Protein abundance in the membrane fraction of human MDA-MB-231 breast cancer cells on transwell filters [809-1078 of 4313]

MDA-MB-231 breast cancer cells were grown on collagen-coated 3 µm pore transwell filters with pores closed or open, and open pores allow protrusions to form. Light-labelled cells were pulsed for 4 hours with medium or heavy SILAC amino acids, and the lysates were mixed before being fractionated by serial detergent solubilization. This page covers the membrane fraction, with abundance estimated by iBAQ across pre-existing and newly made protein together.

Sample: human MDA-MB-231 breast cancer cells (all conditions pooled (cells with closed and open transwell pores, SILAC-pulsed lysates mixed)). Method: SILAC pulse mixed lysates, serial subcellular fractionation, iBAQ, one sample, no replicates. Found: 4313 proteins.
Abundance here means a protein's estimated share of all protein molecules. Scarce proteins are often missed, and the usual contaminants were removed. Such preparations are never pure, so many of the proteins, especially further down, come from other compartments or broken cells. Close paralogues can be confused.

809. SDF4 [0.017%, known location: Golgi and cytoplasm]
810. LNPEP [0.017%, known location: cell membrane and secreted]
811. SEPTIN2 [0.017%, known location: cytoplasm and cytoskeleton]
812. DDAH1 [0.017%]
813. ERLIN2 [0.016%, known location: endoplasmic reticulum]
814. STX8 [0.016%, known location: membrane]
815. PIN1 [0.016%, known location: nucleus and cytoplasm]
816. GNAI3 [0.016%, known location: cytoplasm and cell membrane]
817. REXO2 [0.016%, known location: mitochondrion and cytoplasm]
818. PPA2 [0.016%, known location: mitochondrion]
819. GSN [0.016%, known location: cytoplasm and cytoskeleton]
820. ATP1B3 [0.016%, known location: apical cell membrane and basolateral cell membrane]
821. SLC16A3 [0.016%, known location: cell membrane and basolateral cell membrane]
822. TGM2 [0.016%, known location: cytoplasm and cytosol]
823. BAK1 [0.016%, known location: mitochondrion]
824. ADGRE5 [0.016%, known location: cell membrane and secreted]
825. CMTM6 [0.016%, known location: cell membrane and early endosome membrane]
826. CYRIB [0.016%, known location: membrane and mitochondrion]
827. AP2M1 [0.016%, known location: cell membrane and membrane]
828. EGFR [0.016%, known location: cell membrane and endoplasmic reticulum]
829. IGFBP7 [0.016%, known location: secreted]
830. CSTB [0.016%, known location: cytoplasm and nucleus]
831. TRA2B [0.016%, known location: nucleus]
832. SUCLA2 [0.016%, known location: mitochondrion]
833. PYCR1 [0.016%, known location: mitochondrion]
834. SRP72 [0.016%, known location: cytoplasm and endoplasmic reticulum]
835. TM9SF3 [0.016%, known location: membrane]
836. YIF1A [0.016%, known location: endoplasmic reticulum and Golgi]
837. TBCB [0.016%, known location: cytoplasm and cytoskeleton]
838. FLOT1 [0.016%, known location: cell membrane and endosome]
839. NUP93 [0.016%, known location: nucleus and nuclear pore complex]
840. MAPK1 [0.016%, known location: cytoplasm and cytoskeleton]
841. PPP1R12A [0.016%, known location: cytoplasm and cytoskeleton]
842. RDH14 [0.015%]
843. GNAS [0.015%, known location: cell membrane]
844. PTRH2 [0.015%, known location: mitochondrion]
845. MAVS [0.015%, known location: mitochondrion and peroxisome]
846. PDLIM7 [0.015%, known location: cytoplasm and cytoskeleton]
847. PSMD6 [0.015%]
848. SEPTIN11 [0.015%, known location: cytoplasm and cytoskeleton]
849. LNPK [0.015%, known location: endoplasmic reticulum]
850. DDRGK1 [0.015%, known location: endoplasmic reticulum]
851. ACOT13 [0.015%, known location: cytoplasm and cytosol]
852. TMUB2 [0.015%, known location: membrane]
853. PEX14 [0.015%, known location: peroxisome]
854. HTRA2 [0.015%, known location: mitochondrion and endoplasmic reticulum]
855. GALNT2 [0.015%, known location: Golgi and secreted]
856. MRPL58 [0.015%, known location: mitochondrion]
857. EPHX1 [0.015%, known location: microsome membrane and endoplasmic reticulum]
858. MIF [0.015%, known location: secreted and cytoplasm]
859. ISOC2 [0.015%, known location: cytoplasm and nucleus]
860. HPCAL1/HPCA [0.015%, known location: membrane]
861. AKR1B1 [0.015%, known location: cytoplasm]
862. MYCBP [0.015%, known location: cytoplasm and nucleus]
863. GDI2 [0.015%, known location: cytoplasm and membrane]
864. DHODH [0.015%, known location: mitochondrion]
865. NUDT19 [0.015%, known location: peroxisome]
866. MICOS13 [0.015%, known location: mitochondrion]
867. ZNF185 [0.015%, known location: cytoplasm and cytoskeleton]
868. ACADM [0.015%, known location: mitochondrion]
869. TMEM245 [0.015%, known location: membrane]
870. OCIAD2 [0.015%, known location: endosome and mitochondrion]
871. CD320 [0.015%, known location: cell membrane]
872. BPHL [0.015%, known location: mitochondrion]
873. CYBA [0.015%, known location: cell membrane]
874. PPDPF [0.015%]
875. GOT1 [0.015%, known location: cytoplasm]
876. BAD [0.015%, known location: mitochondrion and cytoplasm]
877. MFF [0.015%, known location: mitochondrion and peroxisome]
878. SPCS3 [0.015%, known location: endoplasmic reticulum]
879. MCM4 [0.015%, known location: nucleus and chromosome]
880. MRPL45 [0.015%, known location: mitochondrion]
881. ATAD1 [0.015%, known location: mitochondrion and peroxisome]
882. PCBP2 [0.015%, known location: nucleus and cytoplasm]
883. FARSA [0.015%, known location: cytoplasm]
884. NCLN [0.014%, known location: endoplasmic reticulum]
885. IGBP1 [0.014%, known location: cytoplasm]
886. SART3 [0.014%, known location: nucleus and nucleoplasm]
887. SRC [0.014%, known location: cell membrane and mitochondrion]
888. SPRY4 [0.014%, known location: cytoplasm and cell projection]
889. TWSG1 [0.014%, known location: secreted]
890. ILVBL [0.014%, known location: endoplasmic reticulum]
891. UFD1 [0.014%, known location: nucleus and cytoplasm]
892. NAMPT [0.014%, known location: nucleus and cytoplasm]
893. PTGES [0.014%, known location: membrane and cytoplasm]
894. MVP [0.014%, known location: cytoplasm and nucleus]
895. SNX12 [0.014%, known location: membrane]
896. MRPL38 [0.014%, known location: mitochondrion]
897. ARL2 [0.014%, known location: mitochondrion and cytoplasm]
898. ACTR1A [0.014%, known location: cytoplasm and cytoskeleton]
899. CTSB [0.014%, known location: lysosome and melanosome]
900. ATL2 [0.014%, known location: endoplasmic reticulum]
901. ACAA1 [0.014%, known location: peroxisome]
902. COA4 [0.014%, known location: mitochondrion]
903. PDP1 [0.014%, known location: mitochondrion]
904. CAPZB [0.014%, known location: cytoplasm and cytoskeleton]
905. NADK2 [0.014%, known location: mitochondrion]
906. APRT [0.014%, known location: cytoplasm]
907. CAVIN2 [0.014%, known location: cytoplasm and cytosol]
908. RABAC1 [0.014%, known location: cell membrane and cytoplasm]
909. FKBP4 [0.014%, known location: cytoplasm and cytosol]
910. KIF5B [0.014%, known location: cytoplasm and cytoskeleton]
911. MCM7 [0.014%, known location: nucleus and chromosome]
912. PPIB [0.014%, known location: virion and endoplasmic reticulum]
913. UBIAD1 [0.014%, known location: endoplasmic reticulum and Golgi]
914. CLTB [0.014%, known location: cytoplasmic vesicle membrane and membrane]
915. EIF3J [0.014%, known location: cytoplasm]
916. EIF4G1 [0.014%, known location: cytoplasm and nucleus]
917. TMCO1 [0.014%, known location: endoplasmic reticulum and Golgi]
918. CNPY4 [0.014%, known location: secreted]
919. HDHD5 [0.014%]
920. CNN2 [0.013%]
921. ACAD9 [0.013%, known location: mitochondrion]
922. MCM6 [0.013%, known location: nucleus and chromosome]
923. QDPR [0.013%]
924. FXR1 [0.013%, known location: cytoplasm and cytoplasmic ribonucleoprotein granule]
925. VTI1A [0.013%, known location: cytoplasmic vesicle and Golgi]
926. GNA11 [0.013%, known location: cell membrane and cytoplasm]
927. CISD2 [0.013%, known location: endoplasmic reticulum and mitochondrion]
928. ITGA5 [0.013%, known location: cell membrane and cell junction]
929. CORO1C [0.013%, known location: cell membrane and cell projection]
930. NPLOC4 [0.013%, known location: cytoplasm and cytosol]
931. TEX264 [0.013%, known location: endoplasmic reticulum and cytoplasmic vesicle]
932. LDLR [0.013%, known location: cell membrane and membrane]
933. CYC1 [0.013%, known location: mitochondrion]
934. IMPA1 [0.013%, known location: cytoplasm]
935. MIEN1 [0.013%, known location: cytoplasm and cytosol]
936. SPANXB1 [0.013%, known location: cytoplasm and nucleus]
937. MRPL43 [0.013%, known location: mitochondrion]
938. FKBP5 [0.013%, known location: cytoplasm and nucleus]
939. SMAP [0.013%]
940. OSBPL3 [0.013%, known location: endoplasmic reticulum and cytoplasm]
941. CCS [0.013%, known location: cytoplasm]
942. PAFAH1B2 [0.013%, known location: cytoplasm]
943. HAX1 [0.013%, known location: mitochondrion and endoplasmic reticulum]
944. BET1 [0.013%, known location: endoplasmic reticulum and Golgi]
945. MRPL27 [0.013%, known location: mitochondrion]
946. EMC7 [0.013%, known location: endoplasmic reticulum]
947. CAPN1 [0.013%, known location: cytoplasm and cell membrane]
948. CD99L2 [0.013%, known location: cell membrane and cell junction]
949. CBR1 [0.013%, known location: cytoplasm]
950. TXNDC12 [0.013%, known location: endoplasmic reticulum]
951. TUBB6 [0.013%, known location: cytoplasm and cytoskeleton]
952. STIM1 [0.013%, known location: cell membrane and endoplasmic reticulum]
953. SELENOI [0.013%, known location: endoplasmic reticulum]
954. UBE2C [0.013%]
955. DLG1 [0.013%, known location: cell membrane and basolateral cell membrane]
956. MRPL53 [0.013%, known location: mitochondrion]
957. SARS1 [0.013%, known location: cytoplasm and nucleus]
958. KARS1 [0.013%, known location: cytoplasm and cytosol]
959. SRPRA [0.013%, known location: endoplasmic reticulum]
960. SCD5 [0.013%, known location: endoplasmic reticulum]
961. TSPAN3 [0.013%, known location: membrane]
962. HNRNPAB [0.013%, known location: nucleus and cytoplasm]
963. IGF2R [0.013%, known location: Golgi and endosome membrane]
964. TIMM13 [0.013%, known location: mitochondrion]
965. ACBD3 [0.013%, known location: Golgi and mitochondrion]
966. SLC38A2 [0.013%, known location: cell membrane]
967. USO1 [0.013%, known location: cytoplasm and cytosol]
968. PDLIM4 [0.012%, known location: cytoplasm and cytoskeleton]
969. CHMP2A [0.012%, known location: late endosome membrane and nucleus]
970. PSMD8 [0.012%]
971. FASN [0.012%, known location: cytoplasm and melanosome]
972. RCE1 [0.012%, known location: endoplasmic reticulum]
973. TOR1AIP1 [0.012%, known location: nucleus]
974. ANXA7 [0.012%]
975. XRCC5 [0.012%, known location: nucleus and nucleolus]
976. RPL24 [0.012%, known location: cytoplasm]
977. AK1 [0.012%, known location: cytoplasm]
978. CD55 [0.012%, known location: cell membrane and secreted]
979. DHRS1 [0.012%, known location: endoplasmic reticulum]
980. SQOR [0.012%, known location: mitochondrion]
981. SEC13 [0.012%, known location: cytoplasmic vesicle and copii-coated vesicle membrane]
982. SVIP [0.012%, known location: membrane and smooth endoplasmic reticulum membrane]
983. SCARB2 [0.012%, known location: lysosome]
984. G3BP2 [0.012%, known location: cytoplasm and stress granule]
985. DYM [0.012%, known location: cytoplasm and Golgi]
986. RETREG2 [0.012%, known location: endoplasmic reticulum]
987. HMGB1/HMGB1P1 [0.012%, known location: nucleus and chromosome]
988. ABHD11 [0.012%, known location: mitochondrion]
989. DNAJB11 [0.012%, known location: endoplasmic reticulum]
990. CBX5 [0.012%, known location: nucleus and chromosome]
991. THRAP3 [0.012%, known location: nucleus and nucleoplasm]
992. CISD1 [0.012%, known location: mitochondrion]
993. CORO1B [0.012%, known location: cytoplasm and cytoskeleton]
994. RACK1 [0.012%, known location: cell membrane and cytoplasm]
995. ARMC10 [0.012%, known location: endoplasmic reticulum and mitochondrion]
996. METAP2 [0.012%, known location: cytoplasm]
997. HIGD2A [0.012%, known location: mitochondrion]
998. TOMM22 [0.012%, known location: mitochondrion]
999. ABHD12 [0.012%, known location: endoplasmic reticulum]
1000. G3BP1 [0.012%, known location: cytoplasm and cytosol]
1001. SF1 [0.012%, known location: nucleus]
1002. LMAN2 [0.012%, known location: endoplasmic reticulum and Golgi]
1003. PXN [0.012%, known location: cytoplasm and cytoskeleton]
1004. MELTF [0.012%, known location: cell membrane]
1005. CHCHD4 [0.012%, known location: mitochondrion]
1006. PSMD9 [0.012%]
1007. PTTG1IP [0.012%, known location: membrane and cytoplasm]
1008. SERF2 [0.012%]
1009. RANGAP1 [0.012%, known location: cytoplasm and nucleus]
1010. JTB [0.012%, known location: membrane and mitochondrion]
1011. MRPL15 [0.012%, known location: mitochondrion]
1012. ACOT7 [0.012%, known location: cytoplasm and cytosol]
1013. ABCF1 [0.012%, known location: cytoplasm and nucleus]
1014. SF3B2 [0.012%, known location: nucleus]
1015. RPLP1 [0.012%]
1016. TBL2 [0.012%]
1017. RPL35A [0.011%, known location: cytoplasm]
1018. MAT2A [0.011%]
1019. PALLD [0.011%, known location: cytoplasm and cytoskeleton]
1020. ERLEC1 [0.011%, known location: endoplasmic reticulum]
1021. DDB1 [0.011%, known location: cytoplasm and nucleus]
1022. LSS [0.011%, known location: endoplasmic reticulum]
1023. GSTK1 [0.011%, known location: peroxisome]
1024. HNRNPR [0.011%, known location: nucleus and microsome]
1025. MRPL24 [0.011%, known location: mitochondrion]
1026. PPP1R13L [0.011%, known location: cytoplasm and nucleus]
1027. CRYZ [0.011%, known location: cytoplasm]
1028. HSPH1 [0.011%, known location: cytoplasm]
1029. CHMP2B [0.011%, known location: cytoplasm and cytosol]
1030. TWF1 [0.011%, known location: cytoplasm and cytoskeleton]
1031. PABPN1/BCL2L2 [0.011%, known location: nucleus and cytoplasm]
1032. CD47 [0.011%, known location: cell membrane]
1033. EPHA2 [0.011%, known location: cell membrane and cell projection]
1034. GOLM1 [0.011%, known location: Golgi]
1035. SARNP [0.011%, known location: nucleus]
1036. CPNE1 [0.011%, known location: nucleus and cytoplasm]
1037. PLD3 [0.011%, known location: endoplasmic reticulum and lysosome]
1038. GTF2F1 [0.011%, known location: nucleus]
1039. ZNF207 [0.011%, known location: nucleus and chromosome]
1040. PNKD [0.011%, known location: cell membrane and mitochondrion]
1041. STT3B [0.011%, known location: endoplasmic reticulum]
1042. RBBP4 [0.011%, known location: nucleus and chromosome]
1043. DSG2 [0.011%, known location: cell membrane and cell junction]
1044. PPP2CA [0.011%, known location: cytoplasm and nucleus]
1045. NDUFB5 [0.011%, known location: mitochondrion]
1046. TRAPPC3 [0.011%, known location: Golgi and endoplasmic reticulum]
1047. RPA1 [0.011%, known location: nucleus and pml body]
1048. ACLY [0.011%, known location: cytoplasm and cytosol]
1049. MRPL49 [0.011%, known location: mitochondrion]
1050. TARDBP [0.011%, known location: nucleus and cytoplasm]
1051. MSRB2 [0.011%, known location: mitochondrion]
1052. ALDH7A1 [0.011%, known location: cytoplasm and cytosol]
1053. CYB5B [0.011%, known location: mitochondrion]
1054. DBNL [0.011%, known location: cytoplasm and cytoskeleton]
1055. NDUFB10 [0.011%, known location: mitochondrion]
1056. NIBAN2 [0.011%, known location: cytoplasm and cytosol]
1057. MAP4 [0.011%, known location: cytoplasm and cytoskeleton]
1058. LSM7 [0.011%, known location: nucleus]
1059. DUT [0.011%, known location: nucleus and mitochondrion]
1060. FLNC [0.011%, known location: cytoplasm and membrane]
1061. RTCB [0.011%, known location: nucleus and cytoplasm]
1062. SARS2 [0.011%, known location: mitochondrion]
1063. HRAS [0.01%, known location: cell membrane and Golgi]
1064. U2AF2 [0.01%, known location: nucleus]
1065. CCAR2 [0.01%, known location: nucleus and cytoplasm]
1066. MRPS31 [0.01%, known location: mitochondrion]
1067. REEP4 [0.01%, known location: endoplasmic reticulum]
1068. CPD [0.01%, known location: cell membrane]
1069. BTN2A1 [0.01%, known location: membrane]
1070. MCAM [0.01%, known location: membrane]
1071. DDAH2 [0.01%, known location: cytoplasm and mitochondrion]
1072. ATP2B4 [0.01%, known location: cell membrane and cell projection]
1073. JPT2 [0.01%, known location: cytoplasm and nucleus]
1074. IQGAP1 [0.01%, known location: cell membrane and nucleus]
1075. RABL3 [0.01%]
1076. EMC2 [0.01%, known location: endoplasmic reticulum]
1077. INF2 [0.01%, known location: cytoplasm and perinuclear region]
1078. MMUT [0.01%, known location: mitochondrion and cytoplasm]